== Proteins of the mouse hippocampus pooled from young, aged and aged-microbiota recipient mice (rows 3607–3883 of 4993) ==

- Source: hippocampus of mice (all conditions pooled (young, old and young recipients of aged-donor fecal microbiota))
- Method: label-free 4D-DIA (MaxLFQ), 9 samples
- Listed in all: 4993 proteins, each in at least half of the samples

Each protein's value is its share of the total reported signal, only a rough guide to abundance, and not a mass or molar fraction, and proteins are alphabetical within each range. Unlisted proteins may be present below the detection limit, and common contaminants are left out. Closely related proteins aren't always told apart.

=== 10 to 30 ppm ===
Aaas; Aass; Abca7; Abcb6; Adck1; Adgrg1; Akap8l; Anapc1.
Apc; Arhgef4; Arpp21; Arsg; Ash2l; Aspscr1; Atcay; Aup1.
B4galnt1; Bche; Blvrb; Borcs5; Brd4; Bsdc1; Cab39l; Cacnb3.
Cbarp; Cbx3; Cd99l2; Cdkn2aip; Celf3; Celsr2; Cert1; Cibar1.
Cic; Ckap4; Clcn6; Cldnd1; Clpx; Clstn3; Cnot3; Cnpy3.
Cntn4; Cntnap5a; Cog5; Cog7; Coq3; Cpeb2; Cplx3; Cracd.
Crhbp; Cstf3; Ctnnbl1; Ctps2; Ctr9; Dact3; Dazap1; Dcaf6.
Ddhd1; Dennd5a; Dmxl1; Dnajb14; Dnajc16; Dnajc8; Ei24; Eif4h.
Elac2; Eml6; Entpd1; Fam120b; Fam3c; Fastkd2; Fbxo21; Fcsk.
Fer; Fgb; Fibp; Fkbp15; Fntb; Fut8; Gab2; Gabra4.
Galnt16; Gar1; Gas2l1; Gcc2; Gigyf1; Glmn; Gmppa; Golph3.
Gpaa1; Gramd1a; Grk6; Grm4; Gsdme; Gtf2b; Hk2; Hspbp1.
Ift140; Ift74; Igsf9b; Ik; Impdh1; Inpp5j; Insr; Ipo11.
Irgm1; Itga6; Itih3; Jup; Kcnip3; Kctd6; Klc4; Kndc1.
Lifr; Lingo2; Lmf1; Lpcat1; Lrrtm4; Ltn1; Mad1l1; Map3k4.
Map4k3; Map4k4; Mast4; Mbd3; Mblac1; Mcf2l; Megf9; Mia2.
Mios; Mmaa; Mmtag2; Mpc2; Mrpl1; Mrpl16; Mrpl28; Mrpl48.
Mrps31; Mrps9; Msi2; Msto1; Mta1; Mterf2; Mtfr1l; Mtmr6.
Mtpap; Myh11; Myh8; Mylk; Myo1b; Napepld; Ncoa1; Neto1.
Nfia; Nfix; Npepl1; Nptx2; Nsun2; Nt5e; Nudt18; Nudt2.
Nufip2; Nup35; Nyap1; Nyap2; Ogfod1; Otud4; Otud7a; P33monox.
Paf1; Pak1ip1; Pam; Panx2; Pcid2; Pcsk2; Pcyox1l; Pde4a.
Phlpp1; Plekha1; Plekha7; Polr2b; Polr2m; Ppp1r12b; Ppp1r16a; Ppp1r1b.
Ppp1r37; Ppp4r3a; Prmt7; Prpf4; Prpsap1; Psmg1; Ptcd3; Ptpn3.
Ptprj; Ptprr; Pus1; Rabgap1l; Rabl3; Rad21; Rasgrp2; Rbm5.
Rcan2; Reln; Rgma; Rictor; Ripor1; Rps6ka2; Rrm2b; Rtf1.
Rufy1; Ryr3; Sart1; Sbf2; Scaf1; Scfd1; Scrib; Sec14l1.
Selenom; Serac1; Serpine2; Serpini1; Slc12a9; Slc39a12; Slc43a2; Slc5a7.
Smcr8; Spart; Spock1; Spred2; Sqstm1; Srpk1; Srprb; Ss18l1.
Stard3nl; Ston2; Strada; Supt5h; Supt6h; Syt11; Tbc1d15; Tbc1d22a.
Tbc1d7; Tbcc; Tcof1; Tdrd7; Thoc1; Tkfc; Tmem177; Tmem178a.
Tmem63c; Tmem94; Tmf1; Tnrc6b; Top3b; Tpmt; Trappc14; Trpv2.
Ttc39b; Tusc3; Ube4a; Ubl7; Unc80; UPF0690; Vma22; Vps26a.
Vps37b; Wdr6; Wdr81; Xpnpep3; Yme1l1; Yy1; Zc3h4; Zcchc17.
Zfpl1; Zmiz2; Znf365; Znfx1; Zranb2.